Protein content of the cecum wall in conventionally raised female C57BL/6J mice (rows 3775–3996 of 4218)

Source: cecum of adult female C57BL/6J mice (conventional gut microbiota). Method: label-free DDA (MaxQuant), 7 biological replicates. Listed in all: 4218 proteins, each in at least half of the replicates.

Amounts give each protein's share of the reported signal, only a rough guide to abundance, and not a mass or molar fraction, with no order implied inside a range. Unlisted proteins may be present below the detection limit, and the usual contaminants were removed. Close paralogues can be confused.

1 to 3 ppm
Abcd1, ATP-binding cassette sub-family D member 1 [P48410]
Abcf3, ATP-binding cassette sub-family F member 3 [Q8K268]
Acacb, Acetyl-CoA carboxylase 2 [E9Q4Z2]
Adnp, Activity-dependent neuroprotector homeobox protein [Q9Z103]
Afg1l, AFG1-like ATPase [Q3V384]
Aftph, Aftiphilin [Q80WT5]
Agap3, Arf-GAP with GTPase, ANK repeat and PH domain-containing protein 3 [Q8VHH5]
Angel2, Protein angel homolog 2 [Q8K1C0]
Ankmy2, Ankyrin repeat and MYND domain-containing protein 2 [Q3TPE9]
Arid1a, AT-rich interactive domain-containing protein 1A [A2BH40]
Arsb, Arylsulfatase B [P50429]
Ash2l, Set1/Ash2 histone methyltransferase complex subunit ASH2 [Q91X20]
Atpaf2, ATP synthase mitochondrial F1 complex assembly factor 2 [Q91YY4]
Baz1b, Tyrosine-protein kinase BAZ1B [Q9Z277]
Bcar1, Breast cancer anti-estrogen resistance protein 1 [Q61140]
Bri3bp, BRI3-binding protein [Q8BXV2]
Bsdc1, BSD domain-containing protein 1 [Q80Y55]
Camsap3, Calmodulin-regulated spectrin-associated protein 3 [Q80VC9]
Card19, Caspase recruitment domain-containing protein 19 [Q9D1I2]
Ccdc43, Coiled-coil domain-containing protein 43 [Q9CR29]
Cdk11b, Cyclin-dependent kinase 11B [P24788]
Cdk9, Cyclin-dependent kinase 9 [Q99J95]
Cds1, Phosphatidate cytidylyltransferase 1 [P98191]
Cend1, Cell cycle exit and neuronal differentiation protein 1 [Q9JKC6]
Ces1e, Carboxylesterase 1E [Q64176]
Chl1, Neural cell adhesion molecule L1-like protein [P70232]
Clk3, Dual specificity protein kinase CLK3 [O35492]
Cnpy4, Protein canopy homolog 4 [Q8BQ47]
COA4, Cytochrome c oxidase assembly factor 4 homolog, mitochondrial [Q8BT51]
Coa5, Cytochrome c oxidase assembly factor 5 [Q99M07]
Cog6, Conserved oligomeric Golgi complex subunit 6 [Q8R3I3]
Ctu2, Cytoplasmic tRNA 2-thiolation protein 2 [Q3U308]
Cutc, Copper homeostasis protein cutC homolog [Q9D8X1]
Cyp2w1, Cytochrome P450 2W1 [E9Q816]
Dab2ip, Disabled homolog 2-interacting protein [Q3UHC7]
Daglb, Diacylglycerol lipase-beta [Q91WC9]
Dbr1, Lariat debranching enzyme [Q923B1]
Dda1, DET1- and DDB1-associated protein 1 [Q9D9Z5]
Ddx20, Probable ATP-dependent RNA helicase DDX20 [Q9JJY4]
Ddx50, ATP-dependent RNA helicase DDX50 [Q99MJ9]
Dhcr24, Delta(24)-sterol reductase [Q8VCH6]
Diablo, Diablo IAP-binding mitochondrial protein [Q9JIQ3]
Dlg3, Disks large homolog 3 [P70175]
Dnm1, Dynamin-1 [P39053]
Dock5, Dedicator of cytokinesis protein 5 [B2RY04]
Dop1b, Protein DOP1B [Q3UHQ6]
Dst, Dystonin [Q91ZU6]
Dus3l, tRNA-dihydrouridine(47) synthase [NAD(P)(+)]-like [Q91XI1]
Ebna1bp2, Probable rRNA-processing protein EBP2 [Q9D903]
Ece1, Endothelin-converting enzyme 1 [Q4PZA2]
Eef2k, Eukaryotic elongation factor 2 kinase [O08796]
Efnb2, Ephrin-B2 [P52800]
Ehmt1, Histone-lysine N-methyltransferase EHMT1 [Q5DW34]
Eif2d, Eukaryotic translation initiation factor 2D [Q61211]
Emc3, ER membrane protein complex subunit 3 [Q99KI3]
Erbb2, Receptor tyrosine-protein kinase erbB-2 [P70424]
Esam, Endothelial cell-selective adhesion molecule [Q925F2]
Exoc5, Exocyst complex component 5 [Q3TPX4]
Exog, Nuclease EXOG, mitochondrial [Q8C163]
Exosc1, Exosome complex component CSL4 [Q9DAA6]
Fam241a, Uncharacterized protein FAM241A [Q9CZL2]
Fam241b, Protein FAM241B [Q9D882]
Fbp1, Fructose-1,6-bisphosphatase 1 [Q9QXD6]
Fbxo22, F-box only protein 22 [Q78JE5]
Fbxo6, F-box only protein 6 [Q9QZN4]
Frk, Tyrosine-protein kinase FRK [Q922K9]
Fto, Alpha-ketoglutarate-dependent dioxygenase FTO [Q8BGW1]
Fxn, Frataxin, mitochondrial [O35943]
Galnt10, Polypeptide N-acetylgalactosaminyltransferase 10 [Q6P9S7]
Galt, Galactose-1-phosphate uridylyltransferase [Q03249]
Ggct, Gamma-glutamylcyclotransferase [Q9D7X8]
Gramd2b, GRAM domain-containing protein 2B [Q6PEM6]
Gripap1, GRIP1-associated protein 1 [Q8VD04]
Grk2, Beta-adrenergic receptor kinase 1 [Q99MK8]
Gstm6, Glutathione S-transferase Mu 6 [O35660]
H2-Eb1, H-2 class II histocompatibility antigen, E-B beta chain [P04230]
Hdac2, Histone deacetylase 2 [P70288]
Hdac6, Protein deacetylase HDAC6 [Q9Z2V5]
Hdhd5, Haloacid dehalogenase-like hydrolase domain-containing 5 [Q91WM2]
Helz2, 3'-5' exoribonuclease HELZ2 [E9QAM5]
Herpud1, Homocysteine-responsive endoplasmic reticulum-resident ubiquitin-like domain member 1 protein [Q9JJK5]
Ikbip, Inhibitor of nuclear factor kappa-B kinase-interacting protein [Q9DBZ1]
Il16, Pro-interleukin-16 [O54824]
Ilkap, Integrin-linked kinase-associated serine/threonine phosphatase 2C [Q8R0F6]
Insr, Insulin receptor [P15208]
Itprid2, Protein ITPRID2 [Q922B9]
Itsn2, Intersectin-2 [Q9Z0R6]
Ivns1abp, Influenza virus NS1A-binding protein homolog [Q920Q8]
Ksr1, Kinase suppressor of Ras 1 [Q61097]
L2hgdh, L-2-hydroxyglutarate dehydrogenase, mitochondrial [Q91YP0]
Lemd3, Inner nuclear membrane protein Man1 [Q9WU40]
Lnpep, Leucyl-cystinyl aminopeptidase [Q8C129]
Lyve1, Lymphatic vessel endothelial hyaluronic acid receptor 1 [Q8BHC0]
Man2c1, Alpha-mannosidase 2C1 [Q91W89]
Mark3, MAP/microtubule affinity-regulating kinase 3 [Q03141]
Mbd2, Methyl-CpG-binding domain protein 2 [Q9Z2E1]
Mfge8, Lactadherin [P21956]
Mgat4a, Alpha-1,3-mannosyl-glycoprotein 4-beta-N-acetylglucosaminyltransferase A [Q812G0]
Micall2, MICAL-like protein 2 [Q3TN34]
Mier1, Mesoderm induction early response protein 1 [Q5UAK0]
Mipep, Mitochondrial intermediate peptidase [A6H611]
Msrb1, Methionine-R-sulfoxide reductase B1 [Q9JLC3]
Mta3, Metastasis-associated protein MTA3 [Q924K8]
Mtmr6, Phosphatidylinositol-3,5-bisphosphate 3-phosphatase MTMR6 [Q8VE11]
Mvk, Mevalonate kinase [Q9R008]
Myo19, Unconventional myosin-XIX [Q5SV80]
Nanp, N-acylneuraminate-9-phosphatase [Q9CPT3]
Nat10, RNA cytidine acetyltransferase [Q8K224]
Ncapd2, Condensin complex subunit 1 [Q8K2Z4]
Ncaph, Condensin complex subunit 2 [Q8C156]
Ncbp2, Nuclear cap-binding protein subunit 2 [Q9CQ49]
Ndc1, Nucleoporin NDC1 [Q8VCB1]
Ndufaf5, Arginine-hydroxylase NDUFAF5, mitochondrial [A2APY7]
Ndufaf7, Protein arginine methyltransferase NDUFAF7, mitochondrial [Q9CWG8]
Nefl, Neurofilament light polypeptide [P08551]
Nfib, Nuclear factor 1 B-type [P97863]
Nfkb2, Nuclear factor NF-kappa-B p100 subunit [Q9WTK5]
Ngb, Neuroglobin [Q9ER97]
Ntpcr, Cancer-related nucleoside-triphosphatase homolog [Q9CQA9]
Nudt7, Peroxisomal coenzyme A diphosphatase NUDT7 [Q99P30]
Nudt9, ADP-ribose pyrophosphatase, mitochondrial [Q8BVU5]
Nup188, Nucleoporin NUP188 [Q6ZQH8]
Nup37, Nucleoporin Nup37 [Q9CWU9]
Nup85, Nuclear pore complex protein Nup85 [Q8R480]
Oas3, 2'-5'-oligoadenylate synthase 3 [Q8VI93]
Osbpl11, Oxysterol-binding protein-related protein 11 [Q8CI95]
Pak1ip1, p21-activated protein kinase-interacting protein 1 [Q9DCE5]
Parp12, Protein mono-ADP-ribosyltransferase PARP12 [Q8BZ20]
Parp14, Protein mono-ADP-ribosyltransferase PARP14 [Q2EMV9]
Pdpk1, 3-phosphoinositide-dependent protein kinase 1 [Q9Z2A0]
Pes1, Pescadillo homolog [Q9EQ61]
Pgam5, Serine/threonine-protein phosphatase PGAM5, mitochondrial [Q8BX10]
Pgghg, Protein-glucosylgalactosylhydroxylysine glucosidase [Q8BP56]
Phospho1, Phosphoethanolamine/phosphocholine phosphatase [Q8R2H9]
Phyh, Phytanoyl-CoA dioxygenase, peroxisomal [O35386]
Pik3c2a, Phosphatidylinositol 4-phosphate 3-kinase C2 domain-containing subunit alpha [Q61194]
Pip4k2a, Phosphatidylinositol 5-phosphate 4-kinase type-2 alpha [O70172]
Plaat3, Phospholipase A and acyltransferase 3 [Q8R3U1]
Pofut2, GDP-fucose protein O-fucosyltransferase 2 [Q8VHI3]
Polr2g, DNA-directed RNA polymerase II subunit RPB7 [P62488]
Ppp1r10, Serine/threonine-protein phosphatase 1 regulatory subunit 10 [Q80W00]
Ppp1r9b, Neurabin-2 [Q6R891]
Psat1, Phosphoserine aminotransferase [Q99K85]
Psph, Phosphoserine phosphatase [Q99LS3]
Ptpn18, Tyrosine-protein phosphatase non-receptor type 18 [Q61152]
Pyhin1, Pyrin and HIN domain-containing protein 1 [Q8BV49]
Q91WE4, UPF0729 protein C18orf32 homolog
Q9CYS6, Uncharacterized protein C2orf72 homolog
Rabgap1, Rab GTPase-activating protein 1 [A2AWA9]
Raf1, RAF proto-oncogene serine/threonine-protein kinase [Q99N57]
Rbbp5, Retinoblastoma-binding protein 5 [Q8BX09]
Rbm26, RNA-binding protein 26 [Q6NZN0]
Rbmx, RNA-binding motif protein, X chromosome [Q9WV02]
Reep6, Receptor expression-enhancing protein 6 [Q9JM62]
Rela, Transcription factor p65 [Q04207]
Rfc5, Replication factor C subunit 5 [Q9D0F6]
Rhpn2, Rhophilin-2 [Q8BWR8]
Rnaseh2c, Ribonuclease H2 subunit C [Q9CQ18]
Rnf181, E3 ubiquitin-protein ligase RNF181 [Q9CY62]
Rptor, Regulatory-associated protein of mTOR [Q8K4Q0]
Rusf1, RUS family member 1 [Q91W34]
Safb2, Scaffold attachment factor B2 [Q80YR5]
Scd1/Scd2/Scd3, Acyl-CoA desaturase 1 [P13516]
Scg3, Secretogranin-3 [P47867]
Scn10a/Scn11a/Scn4a/…, Sodium channel protein type 10 subunit alpha [Q6QIY3]
Selenos, Selenoprotein S [Q9BCZ4]
Sema4b, Semaphorin-4B [Q62179]
Septin10, Septin-10 [Q8C650]
Sfr1, Swi5-dependent recombination DNA repair protein 1 homolog [Q8BP27]
Sh3bp1, SH3 domain-binding protein 1 [P55194]
Sh3d19, SH3 domain-containing protein 19 [Q91X43]
Sh3gl2, Endophilin-A1 [Q62420]
Siglec1, Sialoadhesin [Q62230]
Slc29a1, Equilibrative nucleoside transporter 1 [Q9JIM1]
Slc35c1, GDP-fucose transporter 1 [Q8BLX4]
Smap2, Stromal membrane-associated protein 2 [Q7TN29]
Smarcc1, SWI/SNF complex subunit SMARCC1 [P97496]
Smpx, Small muscular protein [Q9DC77]
Stat6, Signal transducer and transcription activator 6 [P52633]
Steap3, Metalloreductase STEAP3 [Q8CI59]
Stk4, Serine/threonine-protein kinase 4 [Q9JI11]
Stum, Protein stum homolog [Q0VBF8]
Stx16, Syntaxin-16 [Q8BVI5]
Tbc1d10b, TBC1 domain family member 10B [Q8BHL3]
Tbcc, Tubulin-specific chaperone C [Q8VCN9]
Tceal3, Transcription elongation factor A protein-like 3 [Q8R0A5]
Thoc1, THO complex subunit 1 [Q8R3N6]
Thoc3, THO complex subunit 3 [Q8VE80]
Timm10b, Mitochondrial import inner membrane translocase subunit Tim10 B [Q9WV96]
Tmem119, Transmembrane protein 119 [Q8R138]
Tmem126a, Transmembrane protein 126A [Q9D8Y1]
Tmem87b, Transmembrane protein 87B [Q8BKU8]
Tmprss4, Transmembrane protease serine 4 [Q8VCA5]
Top2a, DNA topoisomerase 2-alpha [Q01320]
Tor1b, Torsin-1B [Q9ER41]
Tprkb, EKC/KEOPS complex subunit Tprkb [Q8QZZ7]
Trabd, TraB domain-containing protein [Q99JY4]
Trip6, Thyroid receptor-interacting protein 6 [Q9Z1Y4]
Trmt1l, tRNA (guanine(27)-N(2))-dimethyltransferase [A2RSY6]
Trmt2a, tRNA (uracil-5-)-methyltransferase homolog A [Q8BNV1]
Trmu, Mitochondrial tRNA-specific 2-thiouridylase 1 [Q9DAT5]
Tsr2, Pre-rRNA-processing protein TSR2 homolog [Q8C8T8]
Ttc39b, Tetratricopeptide repeat protein 39B [Q8BYY4]
Ubac2, Ubiquitin-associated domain-containing protein 2 [Q8R1K1]
Ubap1, Ubiquitin-associated protein 1 [Q8BH48]
Ube2g1, Ubiquitin-conjugating enzyme E2 G1 [P62254]
Uevld, Ubiquitin-conjugating enzyme E2 variant 3 [Q3U1V6]
Usp3, Ubiquitin carboxyl-terminal hydrolase 3 [Q91W36]
Usp30, Ubiquitin carboxyl-terminal hydrolase 30 [Q3UN04]
Vars2, Valine--tRNA ligase, mitochondrial [Q3U2A8]
Vma22, Vacuolar ATPase assembly protein VMA22 [Q8VE99]
Vmp1, Vacuole membrane protein 1 [Q99KU0]
Vps37b, Vacuolar protein sorting-associated protein 37B [Q8R0J7]
Wars2, Tryptophan--tRNA ligase, mitochondrial [Q9CYK1]
Wdr12, Ribosome biogenesis protein WDR12 [Q9JJA4]
Wdr37, WD repeat-containing protein 37 [Q8CBE3]
Wdr44, WD repeat-containing protein 44 [Q6NVE8]
Wipf2, WAS/WASL-interacting protein family member 2 [Q6PEV3]
Yars2, Tyrosine--tRNA ligase, mitochondrial [Q8BYL4]
Zdhhc13, Palmitoyltransferase ZDHHC13 [Q9CWU2]
Znfx1, NFX1-type zinc finger-containing protein 1 [Q8R151]
Zw10, Centromere/kinetochore protein zw10 homolog [O54692]